Gallus gallus GLG1 (Golgi apparatus protein 1) [Q02391]

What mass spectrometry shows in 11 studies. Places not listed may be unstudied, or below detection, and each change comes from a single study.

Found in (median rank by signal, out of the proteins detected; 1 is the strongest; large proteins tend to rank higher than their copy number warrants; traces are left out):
bursa of Fabricius (Gallus gallus with Reticuloendotheliosis virus) | no. 190 of 5600 (1 study)
eggshell | no. 30 of 95 (1 study)
embryonic fibroblasts | no. 160 of 2300 (1 study)
chondrogenic micromass culture | no. 750 of 5900 (1 study)
brain | no. 880 of 6300 (1 study)
DF-1 cells | no. 600 of 2800 (1 study)
DF-1 cells (Gallus gallus with Infectious bursal disease virus) | no. 610 of 2900 (1 study)
midbrain | no. 880 of 5800 (1 study)
DT40 cells | no. 1700 of 5100 (2 studies, 1600 to 1800)
liver | no. 1900 of 5300 (1 study)

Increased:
day 6 vs day 1 of chondrogenic culture — chondrogenic micromass cultures from chicken embryonic limb bud chondroprogenitor cells — 2.1-fold (n=3)

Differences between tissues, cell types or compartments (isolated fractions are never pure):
migrasomes (collagen) vs cell body — Gallus gallus embryo cells — 4.4-fold higher (n=3)
migrasomes (trypsin) vs cell body — Gallus gallus embryo cells — 3.3-fold higher (n=2)